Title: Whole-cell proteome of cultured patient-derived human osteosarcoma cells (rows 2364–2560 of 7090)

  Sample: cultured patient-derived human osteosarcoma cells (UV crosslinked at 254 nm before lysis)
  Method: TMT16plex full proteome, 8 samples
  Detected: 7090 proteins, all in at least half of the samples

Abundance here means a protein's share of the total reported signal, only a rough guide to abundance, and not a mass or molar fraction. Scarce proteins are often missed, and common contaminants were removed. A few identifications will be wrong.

GNPAT (Dihydroxyacetone phosphate acyltransferase) [O15228]: 110 ppm; FERMT1 (Fermitin family homolog 1) [Q9BQL6]: 110 ppm; YBX3 (Y-box-binding protein 3) [P16989]: 110 ppm; NUP37 (Nucleoporin Nup37) [Q8NFH4]: 110 ppm; ANKHD1 (Ankyrin repeat and KH domain-containing protein 1) [E9PDP5]: 110 ppm; RBM6 (RNA-binding protein 6) [P78332]: 110 ppm; BMS1 (Ribosome biogenesis protein BMS1 homolog) [Q14692]: 110 ppm; COX5B (Cytochrome c oxidase subunit 5B, mitochondrial) [P10606]: 110 ppm; ARMC8 (Armadillo repeat containing 8, isoform CRA_g) [B7Z637]: 110 ppm; AARS2 (Alanine--tRNA ligase, mitochondrial) [Q5JTZ9]: 110 ppm; RABGGTA (Geranylgeranyl transferase type-2 subunit alpha) [Q92696]: 110 ppm; BNIP1 (Vesicle transport protein SEC20) [Q12981]: 110 ppm; XPO4 (Exportin-4) [F2Z2X4]: 110 ppm; CAPZA2 (F-actin-capping protein subunit alpha-2) [P47755]: 110 ppm; UPF2 (Regulator of nonsense transcripts 2) [Q9HAU5]: 110 ppm; MTCL1 (Microtubule cross-linking factor 1) [Q9Y4B5]: 110 ppm; TOR3A (Torsin-3A) [Q9H497]: 110 ppm; NRBP1 (Nuclear receptor-binding protein) [Q9UHY1]: 110 ppm; PRPS1 (Ribose-phosphate pyrophosphokinase 1) [P60891]: 110 ppm.
GNPNAT1 (Glucosamine 6-phosphate N-acetyltransferase) [Q96EK6]: 110 ppm; LAS1L (Ribosomal biogenesis protein LAS1L) [Q9Y4W2]: 110 ppm; MRPL20 (Large ribosomal subunit protein bL20m) [Q9BYC9]: 110 ppm; NDUFA6 (NADH dehydrogenase [ubiquinone] 1 alpha subcomplex subunit 6) [A0A0C4DGS0]: 110 ppm; WASF2 (Actin-binding protein WASF2) [Q9Y6W5]: 110 ppm; NFKB1 (Nuclear factor NF-kappa-B p105 subunit) [P19838]: 110 ppm; ERCC2 (General transcription and DNA repair factor IIH helicase subunit XPD) [P18074]: 110 ppm; RPL37 (Large ribosomal subunit protein eL37) [P61927]: 110 ppm; PRC1 (Protein regulator of cytokinesis 1) [O43663]: 110 ppm; BIN1 (Myc box-dependent-interacting protein 1) [O00499]: 110 ppm; RARS2 (Probable arginine--tRNA ligase, mitochondrial) [Q5T160]: 110 ppm; SUMO1 (Small ubiquitin-related modifier 1) [B8ZZN6]: 110 ppm; YEATS2 (YEATS domain-containing protein 2) [Q9ULM3]: 110 ppm; ARHGEF18 (Rho guanine nucleotide exchange factor 18) [Q6ZSZ5]: 110 ppm; SKP2 (S-phase kinase-associated protein 2) [A0A0A0MTL5]: 110 ppm; KIF20A (Kinesin-like protein KIF20A) [O95235]: 110 ppm; GLMN (Glomulin) [Q92990]: 110 ppm; PDCL3 (Phosducin-like protein 3) [Q9H2J4]: 110 ppm; SIL1 (Nucleotide exchange factor SIL1) [Q9H173]: 110 ppm.
MRPS9 (Small ribosomal subunit protein uS9m) [P82933]: 110 ppm; GMPPB (Mannose-1-phosphate guanylyltransferase catalytic subunit beta) [Q9Y5P6]: 110 ppm; HSPA13 (Heat shock 70 kDa protein 13) [P48723]: 110 ppm; RAB23 (Ras-related protein Rab-23) [Q9ULC3]: 110 ppm; NEDD1 (Protein NEDD1) [Q8NHV4]: 110 ppm; LIMD1 (LIM domain-containing protein 1) [C9JRJ5]: 110 ppm; TFG (Protein TFG) [Q92734]: 110 ppm; TRIP10 (Cdc42-interacting protein 4) [Q15642]: 110 ppm; METTL3 (N(6)-adenosine-methyltransferase catalytic subunit METTL3) [Q86U44]: 110 ppm; ANKS1A (Ankyrin repeat and SAM domain-containing protein 1A) [Q92625]: 110 ppm; ICE2 (Little elongation complex subunit 2) [H0YNU9]: 110 ppm; STOM (Stomatin) [P27105]: 110 ppm; LZTFL1 (Leucine zipper transcription factor-like protein 1) [Q9NQ48]: 110 ppm; CHCHD3 (MICOS complex subunit) [C9JRZ6]: 110 ppm; TRAPPC5 (Trafficking protein particle complex subunit 5) [Q8IUR0]: 110 ppm; DYNC2H1 (Cytoplasmic dynein 2 heavy chain 1) [Q8NCM8]: 110 ppm; LGALS1 (Galectin-1) [P09382]: 110 ppm; COA7 (Cytochrome c oxidase assembly factor 7) [Q96BR5]: 110 ppm; CHMP3 (Charged multivesicular body protein 3) [Q9Y3E7]: 110 ppm.
MMUT (Methylmalonyl-CoA mutase, mitochondrial) [P22033]: 110 ppm; APOL2 (Apolipoprotein L2) [J3KQL8]: 110 ppm; KIAA1033 (WASH complex subunit 7) [A0A087X256]: 110 ppm; FAM98A (Protein FAM98A) [Q8NCA5]: 110 ppm; RNPS1 (RNA-binding protein with serine-rich domain 1) [H3BMM9]: 110 ppm; NOL8 (Nucleolar protein 8) [Q76FK4]: 110 ppm; RPS29 (Small ribosomal subunit protein uS14) [P62273]: 110 ppm; HMBS (Porphobilinogen deaminase) [F5H345]: 110 ppm; SLC25A19 (Mitochondrial thiamine pyrophosphate carrier) [Q9HC21]: 110 ppm; CAMSAP1 (Calmodulin-regulated spectrin-associated protein 1) [Q5T5Y3]: 110 ppm; VPS45 (Vacuolar protein sorting-associated protein 45) [Q9NRW7]: 110 ppm; FABP3 (Fatty acid-binding protein, heart) [P05413]: 110 ppm; CETN2 (Centrin-2) [P41208]: 110 ppm; RPS26 (Small ribosomal subunit protein eS26) [P62854]: 110 ppm; LRRFIP2 (Leucine-rich repeat flightless-interacting protein 2) [Q9Y608]: 110 ppm; LNPK (Endoplasmic reticulum junction formation protein lunapark) [Q9C0E8]: 110 ppm; CERT1 (Ceramide transfer protein) [Q9Y5P4]: 110 ppm; ACADSB (Short/branched chain specific acyl-CoA dehydrogenase, mitochondrial) [P45954]: 110 ppm; NCAPG2 (Condensin-2 complex subunit G2) [Q86XI2]: 110 ppm.
ERGIC2 (Endoplasmic reticulum-Golgi intermediate compartment protein 2) [A0A087WU02]: 110 ppm; PQBP1 (Polyglutamine-binding protein 1) [H7C053]: 110 ppm; FAM3C (Protein FAM3C) [Q92520]: 110 ppm; TNS1 (Tensin-1) [E9PGF5]: 110 ppm; COX7A2 (Cytochrome c oxidase subunit 7A2, mitochondrial) [D6RIE3]: 110 ppm; CEP43 (Centrosomal protein 43) [O95684]: 110 ppm; NCK1 (SH2/SH3 adapter protein NCK1) [P16333]: 110 ppm; REEP5 (Receptor expression-enhancing protein 5) [Q00765]: 110 ppm; MRPS16 (Small ribosomal subunit protein bS16m) [Q9Y3D3]: 110 ppm; SMG6 (Telomerase-binding protein EST1A) [Q86US8]: 110 ppm; MRM3 (rRNA methyltransferase 3, mitochondrial) [Q9HC36]: 110 ppm; P3H2 (Prolyl 3-hydroxylase 2) [Q8IVL5]: 110 ppm; DHRS7B (Dehydrogenase/reductase SDR family member 7B) [A0A0C4DGQ8]: 110 ppm; SQOR (Sulfide:quinone oxidoreductase, mitochondrial) [Q9Y6N5]: 110 ppm; CTTNBP2NL (CTTNBP2 N-terminal-like protein) [Q9P2B4]: 110 ppm; STIM1 (Stromal interaction molecule 1) [Q13586]: 110 ppm; DLG1 (Disks large homolog 1) [A0A0C4DFT3]: 110 ppm; MYO1D (Unconventional myosin-Id) [O94832]: 110 ppm; MRPS15 (Small ribosomal subunit protein uS15m) [P82914]: 110 ppm.
SMARCB1 (SWI/SNF-related matrix-associated actin-dependent regulator of chromatin subfamily B member 1) [Q12824]: 110 ppm; SOD1 (Superoxide dismutase [Cu-Zn]) [P00441]: 110 ppm; SAP30BP (SAP30-binding protein) [J3QQJ0]: 110 ppm; ATP5MJ (ATP synthase F(0) complex subunit j, mitochondrial) [P56378]: 110 ppm; TIPRL (TIP41-like protein) [O75663]: 110 ppm; FADS2 (Acyl-CoA 6-desaturase) [O95864]: 110 ppm; SLU7 (Pre-mRNA-splicing factor SLU7) [O95391]: 110 ppm; TBL3 (Transducin beta-like protein 3) [J3KNP2]: 110 ppm; RIDA (2-iminobutanoate/2-iminopropanoate deaminase) [P52758]: 110 ppm; MEPCE (7SK snRNA methylphosphate capping enzyme) [Q7L2J0]: 110 ppm; VAMP7 (Vesicle-associated membrane protein 7) [P51809]: 110 ppm; ERGIC3 (Endoplasmic reticulum-Golgi intermediate compartment protein 3) [Q9Y282]: 110 ppm; MRPS31 (Small ribosomal subunit protein mS31) [Q92665]: 110 ppm; MBD2 (Methyl-CpG-binding domain protein 2) [Q9UBB5]: 110 ppm; ISCU (Iron-sulfur cluster assembly enzyme ISCU, mitochondrial) [B3KQ30]: 110 ppm; PURB (Transcriptional regulator protein Pur-beta) [Q96QR8]: 110 ppm; SNRNP40 (U5 small nuclear ribonucleoprotein 40 kDa protein) [Q96DI7]: 110 ppm; RPL32 (60S ribosomal protein L32) [D3YTB1]: 100 ppm; ARAP1 (Arf-GAP with Rho-GAP domain, ANK repeat and PH domain-containing protein 1) [Q96P48]: 100 ppm.
CDKN2AIP (CDKN2A-interacting protein) [Q9NXV6]: 100 ppm; CYCS (Cytochrome c) [C9JFR7]: 100 ppm; SPG7 (Mitochondrial inner membrane m-AAA protease component paraplegin) [Q9UQ90]: 100 ppm; ISOC1 (Isochorismatase domain-containing protein 1) [Q96CN7]: 100 ppm; RPS21 (Small ribosomal subunit protein eS21) [P63220]: 100 ppm; VPS28 (Vacuolar protein sorting-associated protein 28 homolog) [Q9UK41]: 100 ppm; IKBKG (NF-kappa-B essential modulator) [A0A087X1B1]: 100 ppm; GAR1 (H/ACA ribonucleoprotein complex subunit 1) [Q9NY12]: 100 ppm; DDX52 (Probable ATP-dependent RNA helicase DDX52) [Q9Y2R4]: 100 ppm; PTTG1 (Securin) [O95997]: 100 ppm; ZFYVE16 (Zinc finger FYVE domain-containing protein 16) [Q7Z3T8]: 100 ppm; NDC1 (Nucleoporin NDC1) [Q9BTX1]: 100 ppm; SEC13 (Protein SEC13 homolog) [P55735]: 100 ppm; FOXK1 (Forkhead box protein K1) [P85037]: 100 ppm; SGCD (Delta-sarcoglycan) [Q92629]: 100 ppm; KIAA1217 (Sickle tail protein homolog) [Q5T5P2]: 100 ppm; CCDC22 (Coiled-coil domain-containing protein 22) [O60826]: 100 ppm; TBCC (Tubulin-specific chaperone C) [Q15814]: 100 ppm; WDFY1 (WD repeat and FYVE domain-containing protein 1) [Q8IWB7]: 100 ppm.
KIN (DNA/RNA-binding protein KIN17) [O60870]: 100 ppm; TMX2 (Thioredoxin-related transmembrane protein 2) [Q9Y320]: 100 ppm; ARMC9 (LisH domain-containing protein ARMC9) [Q7Z3E5]: 100 ppm; TUBG1 (Tubulin gamma-1 chain) [P23258]: 100 ppm; ACY1 (Aminoacylase-1) [Q03154]: 100 ppm; DDX55 (ATP-dependent RNA helicase DDX55) [F5H5U2]: 100 ppm; SERPINE1 (Plasminogen activator inhibitor 1) [P05121]: 100 ppm; UBE2H (Ubiquitin-conjugating enzyme E2 H) [P62256]: 100 ppm; SRGAP2 (SLIT-ROBO Rho GTPase-activating protein 2) [O75044]: 100 ppm; UBE2Z (Ubiquitin-conjugating enzyme E2 Z) [Q9H832]: 100 ppm; ORC3 (Origin recognition complex subunit 3) [Q9UBD5]: 100 ppm; RABGAP1L (Rab GTPase-activating protein 1-like) [Q5R372]: 100 ppm; TGM2 (Protein-glutamine gamma-glutamyltransferase 2) [P21980]: 100 ppm; MXRA8 (Matrix remodeling-associated protein 8) [Q9BRK3]: 100 ppm; BUB1B (Mitotic checkpoint serine/threonine-protein kinase BUB1 beta) [O60566]: 100 ppm; ZRANB2 (Zinc finger Ran-binding domain-containing protein 2) [A0A0C4DGV5]: 100 ppm; ACTR10 (Actin-related protein 10) [Q9NZ32]: 100 ppm; DHX16 (Pre-mRNA-splicing factor ATP-dependent RNA helicase DHX16) [O60231]: 100 ppm; MRPL2 (Large ribosomal subunit protein uL2m) [Q5T653]: 100 ppm.
PAAF1 (Proteasomal ATPase-associated factor 1) [Q9BRP4]: 100 ppm; CHUK (Inhibitor of nuclear factor kappa-B kinase subunit alpha) [O15111]: 100 ppm; MTERF3 (Transcription termination factor 3, mitochondrial) [Q96E29]: 100 ppm; SLC7A5 (Large neutral amino acids transporter small subunit 1) [Q01650]: 100 ppm; P3H3 (Prolyl 3-hydroxylase 3) [Q8IVL6]: 100 ppm; IRF2BPL (Probable E3 ubiquitin-protein ligase IRF2BPL) [Q9H1B7]: 100 ppm; DNM1 (Dynamin-1) [A0A0D9SFB1]: 100 ppm; HSPBP1 (Hsp70-binding protein 1) [Q9NZL4]: 100 ppm; SIPA1L1 (Signal-induced proliferation-associated 1-like protein 1) [O43166]: 100 ppm; SLMAP (Sarcolemmal membrane-associated protein) [Q14BN4]: 100 ppm; NAPG (Gamma-soluble NSF attachment protein) [Q99747]: 100 ppm; RPIA (Ribose-5-phosphate isomerase) [P49247]: 100 ppm; MRPL21 (Large ribosomal subunit protein bL21m) [Q7Z2W9]: 100 ppm; MRPS7 (28S ribosomal protein S7, mitochondrial) [J3QLS3]: 100 ppm; S100A4 (Protein S100-A4) [P26447]: 100 ppm; PLD3 (5'-3' exonuclease PLD3) [Q8IV08]: 100 ppm; MCUR1 (Mitochondrial calcium uniporter regulator 1) [Q96AQ8]: 100 ppm; MFAP1 (Microfibrillar-associated protein 1) [P55081]: 100 ppm; OSTF1 (Osteoclast-stimulating factor 1) [Q92882]: 100 ppm.
DRG2 (Developmentally-regulated GTP-binding protein 2) [P55039]: 100 ppm; TMEM201 (Transmembrane protein 201) [Q5SNT2]: 100 ppm; CASK (Peripheral plasma membrane protein CASK) [O14936]: 100 ppm; DCTD (Deoxycytidylate deaminase) [P32321]: 100 ppm; ANAPC4 (Anaphase-promoting complex subunit 4) [Q9UJX5]: 100 ppm; C19orf53 (Leydig cell tumor 10 kDa protein homolog) [Q9UNZ5]: 100 ppm; MVK (Mevalonate kinase) [F5H8H2]: 100 ppm; UBAP2 (Ubiquitin-associated protein 2) [Q5T6F2]: 100 ppm; FKBP14 (Peptidyl-prolyl cis-trans isomerase FKBP14) [Q9NWM8]: 100 ppm; EED (Polycomb protein EED) [O75530]: 100 ppm; GTF2B (Transcription initiation factor IIB) [Q00403]: 100 ppm; IGBP1 (Immunoglobulin-binding protein 1) [P78318]: 100 ppm; LYPLA1 (Acyl-protein thioesterase 1) [A0A087X1K9]: 100 ppm; FANCD2 (Fanconi anemia group D2 protein) [Q9BXW9]: 100 ppm; MAP3K7 (Mitogen-activated protein kinase kinase kinase 7) [O43318]: 100 ppm; ERLIN1 (Erlin-1) [B0QZ43]: 100 ppm; CLPTM1 (Putative lipid scramblase CLPTM1) [O96005]: 100 ppm; OSGEP (tRNA N6-adenosine threonylcarbamoyltransferase) [Q9NPF4]: 100 ppm; GPD1L (Glycerol-3-phosphate dehydrogenase 1-like protein) [Q8N335]: 100 ppm.
NEDD4 (E3 ubiquitin-protein ligase NEDD4) [P46934]: 100 ppm; LGMN (Legumain) [Q99538]: 100 ppm; GFUS (GDP-L-fucose synthase) [Q13630]: 100 ppm; CWC15 (Spliceosome-associated protein CWC15 homolog) [Q9P013]: 100 ppm; OBSL1 (Obscurin-like protein 1) [A6NN50]: 100 ppm; GIT2 (ARF GTPase-activating protein GIT2) [Q14161]: 100 ppm; ATG7 (Ubiquitin-like modifier-activating enzyme ATG7) [O95352]: 100 ppm.